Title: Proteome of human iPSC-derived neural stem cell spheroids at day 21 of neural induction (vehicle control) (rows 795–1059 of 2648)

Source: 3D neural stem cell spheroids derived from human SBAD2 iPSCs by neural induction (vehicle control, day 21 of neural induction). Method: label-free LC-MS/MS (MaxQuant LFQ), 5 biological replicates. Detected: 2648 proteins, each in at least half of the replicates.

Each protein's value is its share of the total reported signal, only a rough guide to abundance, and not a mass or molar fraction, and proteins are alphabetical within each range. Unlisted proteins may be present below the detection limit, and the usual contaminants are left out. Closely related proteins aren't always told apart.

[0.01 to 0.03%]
- AASS, Alpha-aminoadipic semialdehyde synthase, mitochondrial [Q9UDR5]
- ABCE1, ATP-binding cassette sub-family E member 1 [P61221]
- ABCF1, ATP-binding cassette sub-family F member 1 [Q8NE71]
- ACACA, Acetyl-CoA carboxylase 1 [Q13085]
- ACO1, Cytoplasmic aconitate hydratase [P21399]
- ADD1, Alpha-adducin [P35611]
- ADRM1, Proteasomal ubiquitin receptor ADRM1 [Q16186]
- ADSS2, Adenylosuccinate synthetase isozyme 2 [P30520]
- AFDN, Afadin [P55196]
- AHCYL2, Adenosylhomocysteinase 3 [Q96HN2]
- AHSA1, Activator of 90 kDa heat shock protein ATPase homolog 1 [O95433]
- AIFM1, Apoptosis-inducing factor 1, mitochondrial [O95831]
- AIMP1, Aminoacyl tRNA synthase complex-interacting multifunctional protein 1 [Q12904]
- AK2, Adenylate kinase 2, mitochondrial [P54819]
- ALDH4A1, Delta-1-pyrroline-5-carboxylate dehydrogenase, mitochondrial [P30038]
- APEH, Acylamino-acid-releasing enzyme [P13798]
- APRT, Adenine phosphoribosyltransferase [P07741]
- ARID1A, AT-rich interactive domain-containing protein 1A [O14497]
- ARL3, ADP-ribosylation factor-like protein 3 [P36405]
- ARPC1A, Actin-related protein 2/3 complex subunit 1A [Q92747]
- ARPC2, Actin-related protein 2/3 complex subunit 2 [O15144]
- ASMTL, Probable bifunctional dTTP/UTP pyrophosphatase/methyltransferase protein [O95671]
- ATP5F1D, ATP synthase F(1) complex subunit delta, mitochondrial [P30049]
- ATP5PF, ATP synthase peripheral stalk subunit F6, mitochondrial [P18859]
- ATP6V1B2, V-type proton ATPase subunit B, brain isoform [P21281]
- BAG6, Large proline-rich protein BAG6 [P46379]
- BCAT1, Branched-chain-amino-acid aminotransferase, cytosolic [P54687]
- BDH2, Dehydrogenase/reductase SDR family member 6 [Q9BUT1]
- BLMH, Bleomycin hydrolase [Q13867]
- CALD1, Caldesmon [Q05682]
- CAPNS1, Calpain small subunit 1 [P04632]
- CARHSP1, Calcium-regulated heat-stable protein 1 [Q9Y2V2]
- CARM1, Histone-arginine methyltransferase CARM1 [Q86X55]
- CBS, Cystathionine beta-synthase [P35520]
- CDC42, Cell division control protein 42 homolog [P60953]
- CDH2, Cadherin-2 [P19022]
- CDV3, Protein CDV3 homolog [Q9UKY7]
- CHCHD3, MICOS complex subunit MIC19 [Q9NX63]
- CHERP, Calcium homeostasis endoplasmic reticulum protein [Q8IWX8]
- CHORDC1, Cysteine and histidine-rich domain-containing protein 1 [Q9UHD1]
- CNBP, CCHC-type zinc finger nucleic acid binding protein [P62633]
- CNOT1, CCR4-NOT transcription complex subunit 1 [A5YKK6]
- CNPY2, Protein canopy homolog 2 [Q9Y2B0]
- COPS3, COP9 signalosome complex subunit 3 [Q9UNS2]
- CORO1B, Coronin-1B [Q9BR76]
- COX5A, Cytochrome c oxidase subunit 5A, mitochondrial [P20674]
- COX5B, Cytochrome c oxidase subunit 5B, mitochondrial [P10606]
- CPSF7, Cleavage and polyadenylation specificity factor subunit 7 [Q8N684]
- CRB2, Protein crumbs homolog 2 [Q5IJ48]
- CRKL, Crk-like protein [P46109]
- CTNNBL1, Beta-catenin-like protein 1 [Q8WYA6]
- CTTN, Src substrate cortactin [Q14247]
- CYB5R3, NADH-cytochrome b5 reductase 3 [P00387]
- CYFIP1, Cytoplasmic FMR1-interacting protein 1 [Q7L576]
- CYRIB, CYFIP-related Rac1 interactor B [Q9NUQ9]
- DAZAP1, DAZ-associated protein 1 [Q96EP5]
- DBNL, Drebrin-like protein [Q9UJU6]
- DCXR, L-xylulose reductase [Q7Z4W1]
- DDOST, Dolichyl-diphosphooligosaccharide--protein glycosyltransferase 48 kDa subunit [P39656]
- DDX19A, ATP-dependent RNA helicase DDX19A [Q9NUU7]
- DDX23, Probable ATP-dependent RNA helicase DDX23 [Q9BUQ8]
- DDX42, ATP-dependent RNA helicase DDX42 [Q86XP3]
- DECR1, 2,4-dienoyl-CoA reductase [(3E)-enoyl-CoA-producing], mitochondrial [Q16698]
- DLST, Dihydrolipoyllysine-residue succinyltransferase component of 2-oxoglutarate dehydrogenase complex, mitochondrial [P36957]
- DNAJA1, DnaJ homolog subfamily A member 1 [P31689]
- DNAJA2, DnaJ homolog subfamily A member 2 [O60884]
- DNAJC8, DnaJ homolog subfamily C member 8 [O75937]
- DPP3, Dipeptidyl peptidase 3 [Q9NY33]
- DPY30, Protein dpy-30 homolog [Q9C005]
- DTYMK, Thymidylate kinase [P23919]
- DYNLL1, Dynein light chain 1, cytoplasmic [P63167]
- DYNLRB1/DYNLRB2, Dynein light chain roadblock-type 1 [Q9NP97]
- DYNLT1, Dynein light chain Tctex-type 1 [P63172]
- ECH1, Delta(3,5)-Delta(2,4)-dienoyl-CoA isomerase, mitochondrial [Q13011]
- ECI1, Enoyl-CoA delta isomerase 1, mitochondrial [P42126]
- EDC4, Enhancer of mRNA-decapping protein 4 [Q6P2E9]
- EDF1, Endothelial differentiation-related factor 1 [O60869]
- EIF3D, Eukaryotic translation initiation factor 3 subunit D [O15371]
- EIF3F, Eukaryotic translation initiation factor 3 subunit F [O00303]
- EIF3G, Eukaryotic translation initiation factor 3 subunit G [O75821]
- EIF3J, Eukaryotic translation initiation factor 3 subunit J [O75822]
- EIF4E, Eukaryotic translation initiation factor 4E [P06730]
- ELOB, Elongin-B [Q15370]
- EMD, Emerin [P50402]
- EML4, Echinoderm microtubule-associated protein-like 4 [Q9HC35]
- EPB41L2, Band 4.1-like protein 2 [O43491]
- ESYT1, Extended synaptotagmin-1 [Q9BSJ8]
- ETF1, Eukaryotic peptide chain release factor subunit 1 [P62495]
- ETFA, Electron transfer flavoprotein subunit alpha, mitochondrial [P13804]
- FARSB, Phenylalanine--tRNA ligase beta subunit [Q9NSD9]
- FDFT1, Squalene synthase [P37268]
- FKBP1A, Peptidyl-prolyl cis-trans isomerase FKBP1A [P62942]
- FKBP5, Peptidyl-prolyl cis-trans isomerase FKBP5 [Q13451]
- G6PD, Glucose-6-phosphate 1-dehydrogenase [P11413]
- GAA, Lysosomal alpha-glucosidase [P10253]
- GATAD2A, Transcriptional repressor p66-alpha [Q86YP4]
- GGH, Gamma-glutamyl hydrolase [Q92820]
- GLRX3, Glutaredoxin-3 [O76003]
- GNS, N-acetylglucosamine-6-sulfatase [P15586]
- GPS1, COP9 signalosome complex subunit 1 [Q13098]
- GRB2, Growth factor receptor-bound protein 2 [P62993]
- GRHPR, Glyoxylate reductase/hydroxypyruvate reductase [Q9UBQ7]
- GSPT1, Eukaryotic peptide chain release factor GTP-binding subunit ERF3A [P15170]
- GSR, Glutathione reductase, mitochondrial [P00390]
- GSS, Glutathione synthetase [P48637]
- H1-2, Histone H1.2 [P16403]
- HACD3, Very-long-chain (3R)-3-hydroxyacyl-CoA dehydratase 3 [Q9P035]
- HADH, Hydroxyacyl-coenzyme A dehydrogenase, mitochondrial [Q16836]
- HADHB, Trifunctional enzyme subunit beta, mitochondrial [P55084]
- HAT1, Histone acetyltransferase type B catalytic subunit [O14929]
- HDLBP, Vigilin [Q00341]
- HEXB, Beta-hexosaminidase subunit beta [P07686]
- IDI1, Isopentenyl-diphosphate Delta-isomerase 1 [Q13907]
- IGF2R, Cation-independent mannose-6-phosphate receptor [P11717]
- IK, Protein Red [Q13123]
- IQGAP1, Ras GTPase-activating-like protein IQGAP1 [P46940]
- KDM3B, Lysine-specific demethylase 3B [Q7LBC6]
- KIF2A, Kinesin-like protein KIF2A [O00139]
- KIF5C, Kinesin heavy chain isoform 5C [O60282]
- KIFC1, Kinesin-like protein KIFC1 [Q9BW19]
- LAMP1, Lysosome-associated membrane glycoprotein 1 [P11279]
- LAP3, Cytosol aminopeptidase [P28838]
- LBR, Delta(14)-sterol reductase LBR [Q14739]
- LMAN1, Protein ERGIC-53 [P49257]
- LONP1, Lon protease homolog, mitochondrial [P36776]
- LRRC40, Leucine-rich repeat-containing protein 40 [Q9H9A6]
- LUC7L3, Luc7-like protein 3 [O95232]
- LYPLA1, Acyl-protein thioesterase 1 [O75608]
- LYPLA2, Acyl-protein thioesterase 2 [O95372]
- LZTFL1, Leucine zipper transcription factor-like protein 1 [Q9NQ48]
- MAP2K2, Dual specificity mitogen-activated protein kinase kinase 2 [P36507]
- MAT2B, Methionine adenosyltransferase 2 subunit beta [Q9NZL9]
- MPST, 3-mercaptopyruvate sulfurtransferase [P25325]
- MTA2, Metastasis-associated protein MTA2 [O94776]
- MTAP, S-methyl-5'-thioadenosine phosphorylase [Q13126]
- MTPN, Myotrophin [P58546]
- MYO6, Unconventional myosin-VI [Q9UM54]
- NAA15, N-alpha-acetyltransferase 15, NatA auxiliary subunit [Q9BXJ9]
- NAPA, Alpha-soluble NSF attachment protein [P54920]
- NAV1, Neuron navigator 1 [Q8NEY1]
- NCOA5, Nuclear receptor coactivator 5 [Q9HCD5]
- NHERF1, Na(+)/H(+) exchange regulatory cofactor NHE-RF1 [O14745]
- NME2/NME2P1, Nucleoside diphosphate kinase B [P22392]
- NNT, NAD(P) transhydrogenase, mitochondrial [Q13423]
- NOP56, Nucleolar protein 56 [O00567]
- NOP58, Nucleolar protein 58 [Q9Y2X3]
- NUDT11, Diphosphoinositol polyphosphate phosphohydrolase 3-beta [Q96G61]
- NUP205, Nuclear pore complex protein Nup205 [Q92621]
- P4HA1, Prolyl 4-hydroxylase subunit alpha-1 [P13674]
- PABPC4, Polyadenylate-binding protein 4 [Q13310]
- PALLD, Palladin [Q8WX93]
- PAPSS1, Bifunctional 3'-phosphoadenosine 5'-phosphosulfate synthase 1 [O43252]
- PCMT1, Protein-L-isoaspartate(D-aspartate) O-methyltransferase [P22061]
- PCYOX1, Prenylcysteine oxidase 1 [Q9UHG3]
- PDAP1, 28 kDa heat- and acid-stable phosphoprotein [Q13442]
- PDCD4, Programmed cell death protein 4 [Q53EL6]
- PDCD5, Programmed cell death protein 5 [O14737]
- PEA15, Astrocytic phosphoprotein PEA-15 [Q15121]
- PELP1, Proline-, glutamic acid- and leucine-rich protein 1 [Q8IZL8]
- PFDN5, Prefoldin subunit 5 [Q99471]
- PGM1, Phosphoglucomutase-1 [P36871]
- PGM2, Phosphopentomutase [Q96G03]
- PLD3, 5'-3' exonuclease PLD3 [Q8IV08]
- PLPBP, Pyridoxal phosphate homeostasis protein [O94903]
- POLD1, DNA polymerase delta catalytic subunit [P28340]
- POLR2B, DNA-directed RNA polymerase II subunit RPB2 [P30876]
- PPAT, Amidophosphoribosyltransferase [Q06203]
- PPID, Peptidyl-prolyl cis-trans isomerase D [Q08752]
- PPP1R8, Nuclear inhibitor of protein phosphatase 1 [Q12972]
- PPP2R2A, Serine/threonine-protein phosphatase 2A 55 kDa regulatory subunit B alpha isoform [P63151]
- PRKRA, Interferon-inducible double-stranded RNA-dependent protein kinase activator A [O75569]
- PRMT5, Protein arginine N-methyltransferase 5 [O14744]
- PRPF40A, Pre-mRNA-processing factor 40 homolog A [O75400]
- PRPF6, Pre-mRNA-processing factor 6 [O94906]
- PRPSAP2, Phosphoribosyl pyrophosphate synthase-associated protein 2 [O60256]
- PRRC2C, Protein PRRC2C [Q9Y520]
- PRSS23, Serine protease 23 [O95084]
- PSMA2, Proteasome subunit alpha type-2 [P25787]
- PSMD10, 26S proteasome non-ATPase regulatory subunit 10 [O75832]
- PSMD7, 26S proteasome non-ATPase regulatory subunit 7 [P51665]
- PTPA, Serine/threonine-protein phosphatase 2A activator [Q15257]
- PTPRF, Receptor-type tyrosine-protein phosphatase F [P10586]
- PYCR1, Pyrroline-5-carboxylate reductase 1, mitochondrial [P32322]
- PYM1, Partner of Y14 and mago [Q9BRP8]
- QKI, KH domain-containing RNA-binding protein QKI [Q96PU8]
- RAB1B/RAB1C, Ras-related protein Rab-1B [Q9H0U4]
- RAB2A, Ras-related protein Rab-2A [P61019]
- RAD50, DNA repair protein RAD50 [Q92878]
- RANBP3, Ran-binding protein 3 [Q9H6Z4]
- RAP1B/RAP1BL, Ras-related protein Rap-1b [P61224]
- RBBP7, Histone-binding protein RBBP7 [Q16576]
- RBM12, RNA-binding protein 12 [Q9NTZ6]
- RCC1, Regulator of chromosome condensation [P18754]
- RFC4, Replication factor C subunit 4 [P35249]
- RNPS1, RNA-binding protein with serine-rich domain 1 [Q15287]
- RPL18, Large ribosomal subunit protein eL18 [Q07020]
- RPL26, Large ribosomal subunit protein uL24 [P61254]
- RPL35, Large ribosomal subunit protein uL29 [P42766]
- RPL35A, Large ribosomal subunit protein eL33 [P18077]
- RPRD1B, Regulation of nuclear pre-mRNA domain-containing protein 1B [Q9NQG5]
- RPS23, Small ribosomal subunit protein uS12 [P62266]
- RPS24, Small ribosomal subunit protein eS24 [P62847]
- RTN3, Reticulon-3 [O95197]
- SAP18, Histone deacetylase complex subunit SAP18 [O00422]
- SAR1A, Small COPII coat GTPase SAR1A [Q9NR31]
- SART1, U4/U6.U5 tri-snRNP-associated protein 1 [O43290]
- SEC13, Protein SEC13 homolog [P55735]
- SEC23A, Protein transport protein Sec23A [Q15436]
- SEC31A, Protein transport protein Sec31A [O94979]
- SEC61A1, Protein transport protein Sec61 subunit alpha isoform 1 [P61619]
- SEC61B, Protein transport protein Sec61 subunit beta [P60468]
- SF3A2, Splicing factor 3A subunit 2 [Q15428]
- SFRP1, Secreted frizzled-related protein 1 [Q8N474]
- SFRP2, Secreted frizzled-related protein 2 [Q96HF1]
- SH3GL1, Endophilin-A2 [Q99961]
- SKIC3, Superkiller complex protein 3 [Q6PGP7]
- SLC16A1, Monocarboxylate transporter 1 [P53985]
- SLC25A11, Mitochondrial 2-oxoglutarate/malate carrier protein [Q02978]
- SMARCE1, SWI/SNF-related matrix-associated actin-dependent regulator of chromatin subfamily E member 1 [Q969G3]
- SMC2, Structural maintenance of chromosomes protein 2 [O95347]
- SMCHD1, Structural maintenance of chromosomes flexible hinge domain-containing protein 1 [A6NHR9]
- SMU1, WD40 repeat-containing protein SMU1 [Q2TAY7]
- SNRNP40, U5 small nuclear ribonucleoprotein 40 kDa protein [Q96DI7]
- SNRPA1, U2 small nuclear ribonucleoprotein A' [P09661]
- SNRPC, U1 small nuclear ribonucleoprotein C [P09234]
- SNX1, Sorting nexin-1 [Q13596]
- SOD2, Superoxide dismutase [Mn], mitochondrial [P04179]
- SRP68, Signal recognition particle subunit SRP68 [Q9UHB9]
- SRSF5, Serine/arginine-rich splicing factor 5 [Q13243]
- SUCLG1, Succinate--CoA ligase [ADP/GDP-forming] subunit alpha, mitochondrial [P53597]
- SUMO1/SUMO1P1, Small ubiquitin-related modifier 1 [P63165]
- SUPT5H, Transcription elongation factor SPT5 [O00267]
- TBCD, Tubulin-specific chaperone D [Q9BTW9]
- TCOF1, Treacle protein [Q13428]
- TFG, Protein TFG [Q92734]
- THUMPD1, THUMP domain-containing protein 1 [Q9NXG2]
- TJP1, Tight junction protein 1 [Q07157]
- TNKS1BP1, 182 kDa tankyrase-1-binding protein [Q9C0C2]
- TOMM70, Mitochondrial import receptor subunit TOM70 [O94826]
- TOP1, DNA topoisomerase 1 [P11387]
- TPM1, Tropomyosin alpha-1 chain [P09493]
- TPP2, Tripeptidyl-peptidase 2 [P29144]
- TRIM71, E3 ubiquitin-protein ligase TRIM71 [Q2Q1W2]
- TSPAN6, Tetraspanin-6 [O43657]
- TTLL12, Tubulin--tyrosine ligase-like protein 12 [Q14166]
- TTN, Titin [Q8WZ42]
- TXN, Thioredoxin [P10599]
- TXNDC17, Thioredoxin domain-containing protein 17 [Q9BRA2]
- U2SURP, U2 snRNP-associated SURP motif-containing protein [O15042]
- UBE2D3, Ubiquitin-conjugating enzyme E2 D3 [P61077]
- UBE2L3, Ubiquitin-conjugating enzyme E2 L3 [P68036]
- UBE2M, NEDD8-conjugating enzyme Ubc12 [P61081]
- UBE2O, (E3-independent) E2 ubiquitin-conjugating enzyme [Q9C0C9]
- UBR4, E3 ubiquitin-protein ligase UBR4 [Q5T4S7]
- UBTF, Nucleolar transcription factor 1 [P17480]
- UBXN7, UBX domain-containing protein 7 [O94888]
- USP14, Ubiquitin carboxyl-terminal hydrolase 14 [P54578]
- VAPA, Vesicle-associated membrane protein-associated protein A [Q9P0L0]
- VAPB, Vesicle-associated membrane protein-associated protein B/C [O95292]
- VAT1L, Synaptic vesicle membrane protein VAT-1 homolog-like [Q9HCJ6]
- WDR18, WD repeat-containing protein 18 [Q9BV38]
- WDR5, WD repeat-containing protein 5 [P61964]
- XPO7, Exportin-7 [Q9UIA9]
- ZNF326, DBIRD complex subunit ZNF326 [Q5BKZ1]
- ZYX, Zyxin [Q15942]